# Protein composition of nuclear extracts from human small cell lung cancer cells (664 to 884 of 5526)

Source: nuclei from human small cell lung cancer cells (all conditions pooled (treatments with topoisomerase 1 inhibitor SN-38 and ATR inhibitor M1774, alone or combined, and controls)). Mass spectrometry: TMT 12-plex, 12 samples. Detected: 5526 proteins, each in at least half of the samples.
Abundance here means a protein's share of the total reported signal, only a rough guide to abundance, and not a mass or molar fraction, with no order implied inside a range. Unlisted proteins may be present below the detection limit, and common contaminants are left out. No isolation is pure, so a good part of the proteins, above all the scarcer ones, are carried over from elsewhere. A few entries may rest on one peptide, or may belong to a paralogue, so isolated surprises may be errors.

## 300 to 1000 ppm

| Gene | Accession | Protein |
| --- | --- | --- |
| ACP1 | P24666 | Low molecular weight phosphotyrosine protein phosphatase |
| BCAS2 | O75934 | Pre-mRNA-splicing factor SPF27 |
| BOD1L1 | Q8NFC6 | Biorientation of chromosomes in cell division protein 1-like 1 |
| CAPZB | P47756 | F-actin-capping protein subunit beta |
| CBX1 | P83916 | Chromobox protein homolog 1 |
| CELF1 | Q92879 | CUGBP Elav-like family member 1 |
| CNP | P09543 | 2',3'-cyclic-nucleotide 3'-phosphodiesterase |
| COPB1 | P53618 | Coatomer subunit beta |
| COX6B1 | P14854 | Cytochrome c oxidase subunit 6B1 |
| CTCF | P49711 | Transcriptional repressor CTCF |
| CUL1 | Q13616 | Cullin-1 |
| CYCS | P99999 | Cytochrome c |
| DCX | O43602 | Neuronal migration protein doublecortin |
| DHCR24 | Q15392 | Delta(24)-sterol reductase |
| DNAJA2 | O60884 | DnaJ homolog subfamily A member 2 |
| DNTTIP2 | Q5QJE6 | Deoxynucleotidyltransferase terminal-interacting protein 2 |
| DSTN | P60981 | Destrin |
| EIF2S2 | P20042 | Eukaryotic translation initiation factor 2 subunit 2 |
| EIF4G2 | P78344 | Eukaryotic translation initiation factor 4 gamma 2 |
| EML4 | Q9HC35 | Echinoderm microtubule-associated protein-like 4 |
| FKBP4 | Q02790 | Peptidyl-prolyl cis-trans isomerase FKBP4 |
| GOLGB1 | Q14789 | Golgin subfamily B member 1 |
| HDLBP | Q00341 | Vigilin |
| HMGA1 | P17096 | High mobility group protein HMG-I/HMG-Y |
| HOOK1 | Q9UJC3 | Protein Hook homolog 1 |
| HSPB1 | P04792 | Heat shock protein beta-1 |
| IARS1 | P41252 | Isoleucine--tRNA ligase, cytoplasmic |
| IGF2BP3 | O00425 | Insulin-like growth factor 2 mRNA-binding protein 3 |
| KCTD12 | Q96CX2 | BTB/POZ domain-containing protein KCTD12 |
| KRI1 | Q8N9T8 | Protein KRI1 homolog |
| KRR1 | Q13601 | KRR1 small subunit processome component homolog |
| MARCKS | P29966 | Myristoylated alanine-rich C-kinase substrate |
| MBD3 | O95983 | Methyl-CpG-binding domain protein 3 |
| MRTO4 | Q9UKD2 | mRNA turnover protein 4 homolog |
| MTA2 | O94776 | Metastasis-associated protein MTA2 |
| NCBP1 | Q09161 | Nuclear cap-binding protein subunit 1 |
| NDC80 | O14777 | Kinetochore protein NDC80 homolog |
| NIFK | Q9BYG3 | MKI67 FHA domain-interacting nucleolar phosphoprotein |
| NOC2L | Q9Y3T9 | Nucleolar complex protein 2 homolog |
| NUDT21 | O43809 | Cleavage and polyadenylation specificity factor subunit 5 |
| NUP214 | P35658 | Nuclear pore complex protein Nup214 |
| OGDH | Q02218 | 2-oxoglutarate dehydrogenase complex component E1 |
| PABPN1 | Q86U42 | Polyadenylate-binding protein 2 |
| PDCD6IP | Q8WUM4 | Programmed cell death 6-interacting protein |
| PDHB | P11177 | Pyruvate dehydrogenase E1 component subunit beta, mitochondrial |
| PEBP1 | P30086 | Phosphatidylethanolamine-binding protein 1 |
| PPA1 | Q15181 | Inorganic pyrophosphatase |
| PRDX3 | P30048 | Thioredoxin-dependent peroxide reductase, mitochondrial |
| PSMC1 | P62191 | 26S proteasome regulatory subunit 4 |
| PSMC2 | P35998 | 26S proteasome regulatory subunit 7 |
| PSMD12 | O00232 | 26S proteasome non-ATPase regulatory subunit 12 |
| PWP2 | Q15269 | Periodic tryptophan protein 2 homolog |
| RAB2A | P61019 | Ras-related protein Rab-2A |
| RBM17 | Q96I25 | Splicing factor 45 |
| RBM4 | Q9BWF3 | RNA-binding protein 4 |
| RCN1 | Q15293 | Reticulocalbin-1 |
| RNPS1 | Q15287 | RNA-binding protein with serine-rich domain 1 |
| RPL11 | P62913 | Large ribosomal subunit protein uL5 |
| RPL7A | P62424 | Large ribosomal subunit protein eL8 |
| RTRAF | Q9Y224 | RNA transcription, translation and transport factor protein |
| SCRIB | Q14160 | Protein scribble homolog |
| SDHA | P31040 | Succinate dehydrogenase [ubiquinone] flavoprotein subunit, mitochondrial |
| SMARCA2 | P51531 | SWI/SNF-related matrix-associated actin-dependent regulator of chromatin subfamily A member 2 |
| SRSF2 | Q01130 | Serine/arginine-rich splicing factor 2 |
| TAF15 | Q92804 | TATA-binding protein-associated factor 2N |
| TMED10 | P49755 | Transmembrane emp24 domain-containing protein 10 |
| TMSB4X | P62328 | Thymosin beta-4 |
| UBE2V1 | Q13404 | Ubiquitin-conjugating enzyme E2 variant 1 |
| VARS1 | P26640 | Valine--tRNA ligase |
| WARS1 | P23381 | Tryptophan--tRNA ligase, cytoplasmic |
| YBX1 | P67809 | Y-box-binding protein 1 |
| ZC3H11A | O75152 | Zinc finger CCCH domain-containing protein 11A |
| ZC3H14 | Q6PJT7 | Zinc finger CCCH domain-containing protein 14 |
| ZFR | Q96KR1 | Zinc finger RNA-binding protein |
| ZMYM2 | Q9UBW7 | Zinc finger MYM-type protein 2 |

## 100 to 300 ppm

| Gene name | Accession | Description |
| --- | --- | --- |
| ACTR2 | P61160 | Actin-related protein 2 |
| ADD2 | P35612 | Beta-adducin |
| ANP32A | P39687 | Acidic leucine-rich nuclear phosphoprotein 32 family member A |
| ANXA11 | P50995 | Annexin A11 |
| AQR | O60306 | RNA helicase aquarius |
| ARGLU1 | Q9NWB6 | Arginine and glutamate-rich protein 1 |
| ARID1B | Q8NFD5 | AT-rich interactive domain-containing protein 1B |
| ATIC | P31939 | Bifunctional purine biosynthesis protein ATIC |
| BPTF | Q12830 | Nucleosome-remodeling factor subunit BPTF |
| BUB3 | O43684 | Mitotic checkpoint protein BUB3 |
| BUD31 | P41223 | Protein BUD31 homolog |
| CACYBP | Q9HB71 | Calcyclin-binding protein |
| CAD | P27708 | Multifunctional protein CAD |
| CAPNS1 | P04632 | Calpain small subunit 1 |
| CAPRIN1 | Q14444 | Caprin-1 |
| CAPZA1 | P52907 | F-actin-capping protein subunit alpha-1 |
| CDC37 | Q16543 | Hsp90 co-chaperone Cdc37 |
| CDC42 | P60953 | Cell division control protein 42 homolog |
| CHCHD3 | Q9NX63 | MICOS complex subunit MIC19 |
| CKAP4 | Q07065 | Cytoskeleton-associated protein 4 |
| CNOT1 | A5YKK6 | CCR4-NOT transcription complex subunit 1 |
| COPG1 | Q9Y678 | Coatomer subunit gamma-1 |
| CORO1B | Q9BR76 | Coronin-1B |
| COX4I1 | P13073 | Cytochrome c oxidase subunit 4 isoform 1, mitochondrial |
| CPSF3 | Q9UKF6 | Cleavage and polyadenylation specificity factor subunit 3 |
| CSNK2A1 | P68400 | Casein kinase II subunit alpha |
| DAZAP1 | Q96EP5 | DAZ-associated protein 1 |
| DIS3 | Q9Y2L1 | Exosome complex exonuclease RRP44 |
| DMAP1 | Q9NPF5 | DNA methyltransferase 1-associated protein 1 |
| DNAJB1 | P25685 | DnaJ homolog subfamily B member 1 |
| DNAJC10 | Q8IXB1 | DnaJ homolog subfamily C member 10 |
| DUT | P33316 | Deoxyuridine 5'-triphosphate nucleotidohydrolase, mitochondrial |
| DYNLL2 | Q96FJ2 | Dynein light chain 2, cytoplasmic |
| EEF1B2 | P24534 | Elongation factor 1-beta |
| EIF1AX | P47813 | Eukaryotic translation initiation factor 1A, X-chromosomal |
| EIF2A | Q9BY44 | Eukaryotic translation initiation factor 2A |
| EIF3D | O15371 | Eukaryotic translation initiation factor 3 subunit D |
| EIF4H | Q15056 | Eukaryotic translation initiation factor 4H |
| ESRP1 | Q6NXG1 | Epithelial splicing regulatory protein 1 |
| EXOC4 | Q96A65 | Exocyst complex component 4 |
| FAM98B | Q52LJ0 | Protein FAM98B |
| FIP1L1 | Q6UN15 | Pre-mRNA 3'-end-processing factor FIP1 |
| FUBP3 | Q96I24 | Far upstream element-binding protein 3 |
| GART | P22102 | Trifunctional purine biosynthetic protein adenosine-3 |
| GATAD2A | Q86YP4 | Transcriptional repressor p66-alpha |
| GNB1 | P62873 | Guanine nucleotide-binding protein G(I)/G(S)/G(T) subunit beta-1 |
| HBS1L | Q9Y450 | HBS1-like protein |
| HDAC1 | Q13547 | Histone deacetylase 1 |
| HELLS | Q9NRZ9 | Lymphoid-specific helicase |
| HLA-A | P04439 | HLA class I histocompatibility antigen, A alpha chain |
| HUWE1 | Q7Z6Z7 | E3 ubiquitin-protein ligase HUWE1 |
| IGF2R | P11717 | Cation-independent mannose-6-phosphate receptor |
| INTS3 | Q68E01 | Integrator complex subunit 3 |
| KIF3A | Q9Y496 | Kinesin-like protein KIF3A |
| KIFC1 | Q9BW19 | Kinesin-like protein KIFC1 |
| LAS1L | Q9Y4W2 | Ribosomal biogenesis protein LAS1L |
| LIG1 | P18858 | DNA ligase 1 |
| LMAN1 | P49257 | Protein ERGIC-53 |
| LUC7L3 | O95232 | Luc7-like protein 3 |
| MAD1L1 | Q9Y6D9 | Mitotic spindle assembly checkpoint protein MAD1 |
| MARS1 | P56192 | Methionine--tRNA ligase, cytoplasmic |
| MDH1 | P40925 | Malate dehydrogenase, cytoplasmic |
| MPHOSPH8 | Q99549 | M-phase phosphoprotein 8 |
| MPRIP | Q6WCQ1 | Myosin phosphatase Rho-interacting protein |
| MYL6 | P60660 | Myosin light polypeptide 6 |
| MYO1D | O94832 | Unconventional myosin-Id |
| NAP1L1 | P55209 | Nucleosome assembly protein 1-like 1 |
| NASP | P49321 | Nuclear autoantigenic sperm protein |
| NCAM1 | P13591 | Neural cell adhesion molecule 1 |
| NDUFA5 | Q16718 | NADH dehydrogenase [ubiquinone] 1 alpha subcomplex subunit 5 |
| NDUFAB1 | O14561 | Acyl carrier protein, mitochondrial |
| NDUFS3 | O75489 | NADH dehydrogenase [ubiquinone] iron-sulfur protein 3, mitochondrial |
| NHP2 | Q9NX24 | H/ACA ribonucleoprotein complex subunit 2 |
| NIPSNAP1 | Q9BPW8 | Protein NipSnap homolog 1 |
| NKRF | O15226 | NF-kappa-B-repressing factor |
| NME2 | P22392 | Nucleoside diphosphate kinase B |
| NPLOC4 | Q8TAT6 | Nuclear protein localization protein 4 homolog |
| NUP153 | P49790 | Nuclear pore complex protein Nup153 |
| NUP54 | Q7Z3B4 | Nucleoporin p54 |
| NXF1 | Q9UBU9 | Nuclear RNA export factor 1 |
| OGT | O15294 | UDP-N-acetylglucosamine--peptide N-acetylglucosaminyltransferase 110 kDa subunit |
| OXCT1 | P55809 | Succinyl-CoA:3-ketoacid coenzyme A transferase 1, mitochondrial |
| PGRMC1 | O00264 | Membrane-associated progesterone receptor component 1 |
| PHF3 | Q92576 | PHD finger protein 3 |
| PLOD2 | O00469 | Procollagen-lysine,2-oxoglutarate 5-dioxygenase 2 |
| POLR2C | P19387 | DNA-directed RNA polymerase II subunit RPB3 |
| PPP1R12A | O14974 | Protein phosphatase 1 regulatory subunit 12A |
| PRDX1 | Q06830 | Peroxiredoxin-1 |
| PSMC3 | P17980 | 26S proteasome regulatory subunit 6A |
| PSMC4 | P43686 | 26S proteasome regulatory subunit 6B |
| PSMC5 | P62195 | 26S proteasome regulatory subunit 8 |
| PSMD6 | Q15008 | 26S proteasome non-ATPase regulatory subunit 6 |
| PTMA | P06454 | Prothymosin alpha |
| RAB14 | P61106 | Ras-related protein Rab-14 |
| RAP1B | P61224 | Ras-related protein Rap-1b |
| RBM10 | P98175 | RNA-binding protein 10 |
| RBM34 | P42696 | RNA-binding protein 34 |
| RCC1 | P18754 | Regulator of chromosome condensation |
| RNMT | O43148 | mRNA cap guanine-N(7) methyltransferase |
| RPL13A | P40429 | Large ribosomal subunit protein uL13 |
| RPL15 | P61313 | Large ribosomal subunit protein eL15 |
| RPL30 | P62888 | Large ribosomal subunit protein eL30 |
| RPL6 | Q02878 | Large ribosomal subunit protein eL6 |
| RPL7 | P18124 | Large ribosomal subunit protein uL30 |
| RPL8 | P62917 | Large ribosomal subunit protein uL2 |
| RPRD1B | Q9NQG5 | Regulation of nuclear pre-mRNA domain-containing protein 1B |
| RPS14 | P62263 | Small ribosomal subunit protein uS11 |
| RPS15 | P62841 | Small ribosomal subunit protein uS19 |
| RRP9 | O43818 | U3 small nucleolar RNA-interacting protein 2 |
| RTN4 | Q9NQC3 | Reticulon-4 |
| RUFY3 | Q7L099 | Protein RUFY3 |
| SARS1 | P49591 | Serine--tRNA ligase, cytoplasmic |
| SCCPDH | Q8NBX0 | Saccharopine dehydrogenase-like oxidoreductase |
| SCGN | O76038 | Secretagogin |
| SEPTIN11 | Q9NVA2 | Septin-11 |
| SF3B6 | Q9Y3B4 | Splicing factor 3B subunit 6 |
| SLC3A2 | P08195 | Amino acid transporter heavy chain SLC3A2 |
| SMAD4 | Q13485 | Mothers against decapentaplegic homolog 4 |
| SMARCC1 | Q92922 | SWI/SNF complex subunit SMARCC1 |
| SNRPD3 | P62318 | Small nuclear ribonucleoprotein Sm D3 |
| SNRPE | P62304 | Small nuclear ribonucleoprotein E |
| SREK1 | Q8WXA9 | Splicing regulatory glutamine/lysine-rich protein 1 |
| SRP9 | P49458 | Signal recognition particle 9 kDa protein |
| SRSF10 | O75494 | Serine/arginine-rich splicing factor 10 |
| SUN1 | O94901 | SUN domain-containing protein 1 |
| TIMM44 | O43615 | Mitochondrial import inner membrane translocase subunit TIM44 |
| TOPBP1 | Q92547 | DNA topoisomerase 2-binding protein 1 |
| TPD52 | P55327 | Tumor protein D52 |
| TPM3 | P06753 | Tropomyosin alpha-3 chain |
| TRA2A | Q13595 | Transformer-2 protein homolog alpha |
| TRIP12 | Q14669 | E3 ubiquitin-protein ligase TRIP12 |
| TRIR | Q9BQ61 | Telomerase RNA component interacting RNase |
| TUBA4A | P68366 | Tubulin alpha-4A chain |
| UBA6 | A0AVT1 | Ubiquitin-like modifier-activating enzyme 6 |
| UBE2M | P61081 | NEDD8-conjugating enzyme Ubc12 |
| UGGT1 | Q9NYU2 | UDP-glucose:glycoprotein glucosyltransferase 1 |
| UQCRC2 | P22695 | Cytochrome b-c1 complex subunit 2, mitochondrial |
| USP48 | Q86UV5 | Ubiquitin carboxyl-terminal hydrolase 48 |
| UTP3 | Q9NQZ2 | Something about silencing protein 10 |
| VPS35 | Q96QK1 | Vacuolar protein sorting-associated protein 35 |
| WDR1 | O75083 | WD repeat-containing protein 1 |
| WDR12 | Q9GZL7 | Ribosome biogenesis protein WDR12 |
| WDR46 | O15213 | WD repeat-containing protein 46 |
| XRCC1 | P18887 | DNA repair protein XRCC1 |
| YWHAH | Q04917 | 14-3-3 protein eta |
| ZMYND8 | Q9ULU4 | MYND-type zinc finger-containing chromatin reader ZMYND8 |